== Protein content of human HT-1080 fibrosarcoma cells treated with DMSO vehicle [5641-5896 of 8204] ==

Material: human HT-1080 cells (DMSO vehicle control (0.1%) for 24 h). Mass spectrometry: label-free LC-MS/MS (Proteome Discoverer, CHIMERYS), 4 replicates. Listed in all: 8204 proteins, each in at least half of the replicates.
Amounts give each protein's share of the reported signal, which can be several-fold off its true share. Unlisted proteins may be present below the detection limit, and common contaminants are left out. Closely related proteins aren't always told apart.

rank,gene_name,name,share (ppm),seen_in
5641,ACP6,Lysophosphatidic acid phosphatase type 6,5.3,4/4
5642,SUPT7L,STAGA complex 65 subunit gamma,5.3,4/4
5643,DCUN1D3,DCN1-like protein 3,5.3,4/4
5644,ZNF579,Zinc finger protein 579,5.3,4/4
5645,ADARB1,Double-stranded RNA-specific editase 1,5.3,4/4
5646,SMARCD3,SWI/SNF-related matrix-associated actin-dependent regulator of chromatin subfamily D member 3,5.3,4/4
5647,PDE5A,"cGMP-specific 3',5'-cyclic phosphodiesterase",5.3,4/4
5648,LTBP3,Latent-transforming growth factor beta-binding protein 3,5.3,4/4
5649,SNX19,Sorting nexin-19,5.3,4/4
5650,NRG1,"Pro-neuregulin-1, membrane-bound isoform",5.3,4/4
5651,GNPTG,N-acetylglucosamine-1-phosphotransferase subunit gamma,5.3,4/4
5652,PPTC7,Protein phosphatase PTC7 homolog,5.3,4/4
5653,NQO2,Ribosyldihydronicotinamide dehydrogenase [quinone],5.3,4/4
5654,TMLHE,"Trimethyllysine dioxygenase, mitochondrial",5.3,4/4
5655,KHDC4,KH homology domain-containing protein 4,5.3,4/4
5656,TIE1,Tyrosine-protein kinase receptor Tie-1,5.3,4/4
5657,PGGT1B,Geranylgeranyl transferase type-1 subunit beta,5.3,4/4
5658,PIK3R2,Phosphatidylinositol 3-kinase regulatory subunit beta,5.3,4/4
5659,F8A1,40-kDa huntingtin-associated protein,5.2,4/4
5660,INPP1,Inositol polyphosphate 1-phosphatase,5.2,4/4
5661,LZTS2,Leucine zipper putative tumor suppressor 2,5.2,4/4
5662,LPGAT1,Acyl-CoA:lysophosphatidylglycerol acyltransferase 1,5.2,4/4
5663,TAGLN3,Transgelin-3,5.2,4/4
5664,ANGEL2,Protein angel homolog 2,5.2,4/4
5665,ZZZ3,ZZ-type zinc finger-containing protein 3,5.2,4/4
5666,VEPH1,Ventricular zone-expressed PH domain-containing protein homolog 1,5.2,4/4
5667,RASA2,Ras GTPase-activating protein 2,5.2,4/4
5668,MT-CYB,Cytochrome b,5.2,4/4
5669,COLGALT2,Procollagen galactosyltransferase 2,5.2,4/4
5670,ZNF428,Zinc finger protein 428,5.2,4/4
5671,MXRA8,Matrix remodeling-associated protein 8,5.2,3/4
5672,UGT2B7,UDP-glucuronosyltransferase 2B7,5.2,4/4
5673,POLQ,DNA polymerase theta,5.2,4/4
5674,ZCCHC17,Zinc finger CCHC domain-containing protein 17,5.2,4/4
5675,UXT,Protein UXT,5.2,4/4
5676,UBE2B,Ubiquitin-conjugating enzyme E2 B,5.2,4/4
5677,UBTD1,Ubiquitin domain-containing protein 1,5.2,4/4
5678,TCF12,Transcription factor 12,5.2,4/4
5679,BACH1,Transcription regulator protein BACH1,5.2,4/4
5680,UBL7,Ubiquitin-like protein 7,5.2,4/4
5681,CARMIL1,F-actin-uncapping protein LRRC16A,5.2,4/4
5682,CASKIN2,Caskin-2,5.2,4/4
5683,PTAR1,Protein prenyltransferase alpha subunit repeat-containing protein 1,5.2,4/4
5684,KCNN4,Intermediate conductance calcium-activated potassium channel protein 4,5.2,4/4
5685,TMEM242,Transmembrane protein 242,5.2,4/4
5686,FMO5,Flavin-containing monooxygenase 5,5.2,4/4
5687,HSPG2,Basement membrane-specific heparan sulfate proteoglycan core protein,5.2,4/4
5688,ABCD1,ATP-binding cassette sub-family D member 1,5.2,4/4
5689,C1orf174,UPF0688 protein C1orf174,5.2,4/4
5690,STAMBPL1,AMSH-like protease,5.1,4/4
5691,MBNL1,Muscleblind-like protein 1,5.1,4/4
5692,EFNB1,Ephrin-B1,5.1,4/4
5693,PHPT1,14 kDa phosphohistidine phosphatase,5.1,4/4
5694,JPH4,Junctophilin-4,5.1,4/4
5695,MRPL33,Large ribosomal subunit protein bL33m,5.1,4/4
5696,CRADD,Death domain-containing protein CRADD,5.1,4/4
5697,MINDY1,Ubiquitin carboxyl-terminal hydrolase MINDY-1,5.1,4/4
5698,ATP7A,Copper-transporting ATPase 1,5.1,4/4
5699,TMEM126B,"Complex I assembly factor TMEM126B, mitochondrial",5.1,4/4
5700,POM121C,Nuclear envelope pore membrane protein POM 121C,5.1,4/4
5701,HDAC6,Protein deacetylase HDAC6,5.1,4/4
5702,LARP6,La-related protein 6,5.1,4/4
5703,SARDH,"Sarcosine dehydrogenase, mitochondrial",5.1,4/4
5704,SV2A,Synaptic vesicle glycoprotein 2A,5.1,4/4
5705,HDGFL3,Hepatoma-derived growth factor-related protein 3,5.1,4/4
5706,FGD4,"FYVE, RhoGEF and PH domain-containing protein 4",5.1,4/4
5707,NEMP1,Nuclear envelope integral membrane protein 1,5.1,4/4
5708,NME3,Nucleoside diphosphate kinase 3,5.1,4/4
5709,DHDDS,Dehydrodolichyl diphosphate synthase complex subunit DHDDS,5,4/4
5710,GPATCH1,G patch domain-containing protein 1,5,4/4
5711,GEMIN2,Gem-associated protein 2,5,4/4
5712,ARL15,ADP-ribosylation factor-like protein 15,5,4/4
5713,MTMR14,"Phosphatidylinositol-3,5-bisphosphate 3-phosphatase MTMR14",5,4/4
5714,ARSL,Arylsulfatase L,5,4/4
5715,TPRN,Taperin,5,4/4
5716,FANCG,Fanconi anemia group G protein,5,4/4
5717,PRR14,Proline-rich protein 14,5,4/4
5718,MUS81,Structure-specific endonuclease subunit MUS81,5,4/4
5719,CYLD,Ubiquitin carboxyl-terminal hydrolase CYLD,5,4/4
5720,POLE2,DNA polymerase epsilon subunit 2,5,4/4
5721,COQ5,"2-methoxy-6-polyprenyl-1,4-benzoquinol methylase, mitochondrial",5,4/4
5722,MRM2,"rRNA methyltransferase 2, mitochondrial",5,4/4
5723,DDHD2,Triacylglycerol hydrolase DDHD2,5,4/4
5724,SEC14L1,SEC14-like protein 1,5,4/4
5725,CLASRP,CLK4-associating serine/arginine rich protein,5,4/4
5726,TMED8,Protein TMED8,5,4/4
5727,RNF13,E3 ubiquitin-protein ligase RNF13,5,4/4
5728,FAM76B,Protein FAM76B,5,4/4
5729,MMAA,"Methylmalonic aciduria type A protein, mitochondrial",5,4/4
5730,TRAPPC13,Trafficking protein particle complex subunit 13,5,4/4
5731,AIG1,Androgen-induced gene 1 protein,5,4/4
5732,CNOT4,CCR4-NOT transcription complex subunit 4,5,4/4
5733,PYGO2,Pygopus homolog 2,5,4/4
5734,ZMIZ1,Zinc finger MIZ domain-containing protein 1,5,4/4
5735,ATF6,Cyclic AMP-dependent transcription factor ATF-6 alpha,4.9,4/4
5736,CDC42EP2,Cdc42 effector protein 2,4.9,4/4
5737,TSC22D1,TSC22 domain family protein 1,4.9,4/4
5738,SLC31A1,High affinity copper uptake protein 1,4.9,4/4
5739,CAMSAP3,Calmodulin-regulated spectrin-associated protein 3,4.9,4/4
5740,AGO3,Protein argonaute-3,4.9,4/4
5741,ADGRL2,Adhesion G protein-coupled receptor L2,4.9,4/4
5742,KAT2A,Histone acetyltransferase KAT2A,4.9,4/4
5743,TSPAN9,Tetraspanin-9,4.9,4/4
5744,CHST13,Carbohydrate sulfotransferase 13,4.9,4/4
5745,ITGA4,Integrin alpha-4,4.9,4/4
5746,CNOT8,CCR4-NOT transcription complex subunit 8,4.9,4/4
5747,HUS1,Checkpoint protein HUS1,4.9,4/4
5748,DDX19A,ATP-dependent RNA helicase DDX19A,4.9,4/4
5749,PLAAT3,Phospholipase A and acyltransferase 3,4.9,4/4
5750,TAX1BP1,Tax1-binding protein 1,4.9,4/4
5751,SLC6A8,Sodium- and chloride-dependent creatine transporter 1,4.9,4/4
5752,ALDH5A1,"Succinate-semialdehyde dehydrogenase, mitochondrial",4.9,4/4
5753,LY6K,Lymphocyte antigen 6K,4.9,4/4
5754,ING3,Inhibitor of growth protein 3,4.9,4/4
5755,PEDS1,Plasmanylethanolamine desaturase 1,4.9,4/4
5756,HSD17B2,17-beta-hydroxysteroid dehydrogenase type 2,4.9,4/4
5757,LGMN,Legumain,4.9,4/4
5758,FRMD5,FERM domain-containing protein 5,4.9,4/4
5759,IFIT3,Interferon-induced protein with tetratricopeptide repeats 3,4.9,4/4
5760,TMEM59,Transmembrane protein 59,4.8,4/4
5761,PSEN1,Presenilin-1,4.8,4/4
5762,GAN,Gigaxonin,4.8,4/4
5763,NSMAF,Protein FAN,4.8,4/4
5764,TBCEL,Tubulin-specific chaperone cofactor E-like protein,4.8,4/4
5765,NAGA,Alpha-N-acetylgalactosaminidase,4.8,4/4
5766,DNAJC17,DnaJ homolog subfamily C member 17,4.8,4/4
5767,SENP2,Sentrin-specific protease 2,4.8,4/4
5768,DNAJC14,DnaJ homolog subfamily C member 14,4.8,4/4
5769,ANKRD11,Ankyrin repeat domain-containing protein 11,4.8,4/4
5770,ENTPD6,Ectonucleoside triphosphate diphosphohydrolase 6,4.8,4/4
5771,TRERF1,Transcriptional-regulating factor 1,4.8,4/4
5772,IQCB1,IQ calmodulin-binding motif-containing protein 1,4.8,4/4
5773,CCNYL1,Cyclin-Y-like protein 1,4.8,4/4
5774,KLHL9,Kelch-like protein 9,4.8,4/4
5775,MASTL,Serine/threonine-protein kinase greatwall,4.8,4/4
5776,OPTN,Optineurin,4.8,4/4
5777,TOPORS,E3 ubiquitin-protein ligase Topors,4.8,4/4
5778,ENOSF1,Mitochondrial enolase superfamily member 1,4.8,4/4
5779,PYROXD1,Pyridine nucleotide-disulfide oxidoreductase domain-containing protein 1,4.8,4/4
5780,DOP1B,Protein DOP1B,4.8,4/4
5781,TREX1,Three-prime repair exonuclease 1,4.7,4/4
5782,NFIL3,Nuclear factor interleukin-3-regulated protein,4.7,4/4
5783,CDCP1,CUB domain-containing protein 1,4.7,4/4
5784,TMEM168,Transmembrane protein 168,4.7,4/4
5785,MRPL34,Large ribosomal subunit protein bL34m,4.7,4/4
5786,MELK,Maternal embryonic leucine zipper kinase,4.7,4/4
5787,DIAPH2,Protein diaphanous homolog 2,4.7,4/4
5788,DMD,Dystrophin,4.7,4/4
5789,FOXP4,Forkhead box protein P4,4.7,4/4
5790,PHF20L1,PHD finger protein 20-like protein 1,4.7,4/4
5791,PCYOX1L,Prenylcysteine oxidase 1-like,4.7,4/4
5792,SOX9,Transcription factor SOX-9,4.7,4/4
5793,FANCB,Fanconi anemia group B protein,4.7,4/4
5794,USP46,Ubiquitin carboxyl-terminal hydrolase 46,4.7,4/4
5795,POLR2F,"DNA-directed RNA polymerases I, II, and III subunit RPABC2",4.7,4/4
5796,ITFG1,T-cell immunomodulatory protein,4.7,4/4
5797,ARHGEF18,Rho guanine nucleotide exchange factor 18,4.7,4/4
5798,LENG9,Leukocyte receptor cluster member 9,4.7,4/4
5799,PDSS2,All trans-polyprenyl-diphosphate synthase PDSS2,4.7,4/4
5800,CDC42EP3,Cdc42 effector protein 3,4.7,4/4
5801,MAGEA11,Melanoma-associated antigen 11,4.7,4/4
5802,RCOR3,REST corepressor 3,4.7,4/4
5803,TMEM87B,Transmembrane protein 87B,4.7,4/4
5804,WASHC2A,WASH complex subunit 2A,4.7,4/4
5805,COMMD6,COMM domain-containing protein 6,4.7,4/4
5806,AMOTL1,Angiomotin-like protein 1,4.6,4/4
5807,IQSEC1,IQ motif and SEC7 domain-containing protein 1,4.6,4/4
5808,NEO1,Neogenin,4.6,4/4
5809,TMBIM1,Protein lifeguard 3,4.6,4/4
5810,EDEM1,ER degradation-enhancing alpha-mannosidase-like protein 1,4.6,4/4
5811,BDH2,Dehydrogenase/reductase SDR family member 6,4.6,4/4
5812,D2HGDH,"D-2-hydroxyglutarate dehydrogenase, mitochondrial",4.6,4/4
5813,DENND2B,DENN domain-containing protein 2B,4.6,4/4
5814,ALKBH6,Probable RNA/DNA demethylase ALKBH6,4.6,4/4
5815,L1CAM,Neural cell adhesion molecule L1,4.6,3/4
5816,ZNF516,Zinc finger protein 516,4.6,4/4
5817,NCK2,Cytoplasmic protein NCK2,4.6,4/4
5818,TAOK2,Serine/threonine-protein kinase TAO2,4.6,4/4
5819,C18orf21,UPF0711 protein C18orf21,4.6,4/4
5820,TPCN1,Two pore channel protein 1,4.6,4/4
5821,N4BP1,NEDD4-binding protein 1,4.6,4/4
5822,MARF1,Meiosis regulator and mRNA stability factor 1,4.6,4/4
5823,MXRA7,Matrix-remodeling-associated protein 7,4.6,4/4
5824,RAB5IF,GEL complex subunit OPTI,4.6,4/4
5825,PHKG2,"Phosphorylase b kinase gamma catalytic chain, liver/testis isoform",4.6,4/4
5826,AKTIP,AKT-interacting protein,4.6,4/4
5827,HOMER1,Homer protein homolog 1,4.6,4/4
5828,SNX18,Sorting nexin-18,4.6,4/4
5829,NR2F2,COUP transcription factor 2,4.6,4/4
5830,PLXND1,Plexin-D1,4.6,4/4
5831,CHD6,Chromodomain-helicase-DNA-binding protein 6,4.6,4/4
5832,COQ8B,"Atypical kinase COQ8B, mitochondrial",4.6,4/4
5833,ABTB2,Ankyrin repeat and BTB/POZ domain-containing protein 2,4.6,4/4
5834,KBTBD2,Kelch repeat and BTB domain-containing protein 2,4.6,4/4
5835,ZFAND1,AN1-type zinc finger protein 1,4.6,4/4
5836,ULK3,Serine/threonine-protein kinase ULK3,4.6,4/4
5837,NPRL3,GATOR1 complex protein NPRL3,4.6,4/4
5838,PTPN13,Tyrosine-protein phosphatase non-receptor type 13,4.6,4/4
5839,MZT1,Mitotic-spindle organizing protein 1,4.6,4/4
5840,PBX2,Pre-B-cell leukemia transcription factor 2,4.6,4/4
5841,C2CD2L,Phospholipid transfer protein C2CD2L,4.6,4/4
5842,COQ10B,"Coenzyme Q-binding protein COQ10 homolog B, mitochondrial",4.5,4/4
5843,NUDT8,Mitochondrial coenzyme A diphosphatase NUDT8,4.5,4/4
5844,WDR76,WD repeat-containing protein 76,4.5,4/4
5845,ZCCHC4,rRNA N(6)-adenosine-methyltransferase ZCCHC4,4.5,4/4
5846,SUGCT,Succinyl-CoA:glutarate CoA-transferase,4.5,4/4
5847,GRAMD1A,Protein Aster-A,4.5,4/4
5848,HRH1,Histamine H1 receptor,4.5,4/4
5849,PHKA1,"Phosphorylase b kinase regulatory subunit alpha, skeletal muscle isoform",4.5,4/4
5850,SMAD5,Mothers against decapentaplegic homolog 5,4.5,4/4
5851,FIG4,Polyphosphoinositide phosphatase,4.5,4/4
5852,MED18,Mediator of RNA polymerase II transcription subunit 18,4.5,4/4
5853,WDR45,WD repeat domain phosphoinositide-interacting protein 4,4.5,4/4
5854,ECM1,Extracellular matrix protein 1,4.5,4/4
5855,ABL1,Tyrosine-protein kinase ABL1,4.5,4/4
5856,FAM83D,Protein FAM83D,4.5,4/4
5857,SAC3D1,SAC3 domain-containing protein 1,4.5,4/4
5858,RAB4B,Ras-related protein Rab-4B,4.5,4/4
5859,SP110,Sp110 nuclear body protein,4.5,4/4
5860,CYP27A1,"Sterol 26-hydroxylase, mitochondrial",4.5,4/4
5861,MTRF1,"Peptide chain release factor 1, mitochondrial",4.5,4/4
5862,ADAT3,Probable inactive tRNA-specific adenosine deaminase-like protein 3,4.5,4/4
5863,RERE,Arginine-glutamic acid dipeptide repeats protein,4.5,4/4
5864,TRIM14,Tripartite motif-containing protein 14,4.5,4/4
5865,UBE2D1,Ubiquitin-conjugating enzyme E2 D1,4.5,4/4
5866,IPO13,Importin-13,4.5,4/4
5867,C11orf54,Ester hydrolase C11orf54,4.5,4/4
5868,REV3L,DNA polymerase zeta catalytic subunit,4.5,4/4
5869,NBR1,Next to BRCA1 gene 1 protein,4.5,4/4
5870,MED13,Mediator of RNA polymerase II transcription subunit 13,4.5,4/4
5871,GSPT2,Eukaryotic peptide chain release factor GTP-binding subunit ERF3B,4.5,4/4
5872,USP40,Ubiquitin carboxyl-terminal hydrolase 40,4.5,4/4
5873,SEPTIN6,Septin-6,4.4,4/4
5874,CGAS,Cyclic GMP-AMP synthase,4.4,4/4
5875,MYORG,Myogenesis-regulating glycosidase,4.4,4/4
5876,PRKAB1,5'-AMP-activated protein kinase subunit beta-1,4.4,4/4
5877,C3orf38,Uncharacterized protein C3orf38,4.4,4/4
5878,OPA3,Optic atrophy 3 protein,4.4,4/4
5879,CACUL1,CDK2-associated and cullin domain-containing protein 1,4.4,4/4
5880,MIF4GD,MIF4G domain-containing protein,4.4,4/4
5881,MAPK8,Mitogen-activated protein kinase 8,4.4,4/4
5882,TMEM132A,Transmembrane protein 132A,4.4,4/4
5883,NADK,NAD kinase,4.4,4/4
5884,BTN2A1,Butyrophilin subfamily 2 member A1,4.4,4/4
5885,ACBD6,Acyl-CoA-binding domain-containing protein 6,4.4,4/4
5886,CDK8,Cyclin-dependent kinase 8,4.4,4/4
5887,SERAC1,Protein SERAC1,4.4,4/4
5888,KIF4B,Chromosome-associated kinesin KIF4B,4.4,4/4
5889,SBF2,Myotubularin-related protein 13,4.3,4/4
5890,STAT5B,Signal transducer and activator of transcription 5B,4.3,4/4
5891,SLC43A1,Large neutral amino acids transporter small subunit 3,4.3,4/4
5892,TTPAL,Alpha-tocopherol transfer protein-like,4.3,4/4
5893,GAS2L1,GAS2-like protein 1,4.3,4/4
5894,BMP2K,BMP-2-inducible protein kinase,4.3,4/4
5895,PIGN,GPI ethanolamine phosphate transferase 1,4.3,4/4
5896,B3GNT2,"N-acetyllactosaminide beta-1,3-N-acetylglucosaminyltransferase 2",4.3,4/4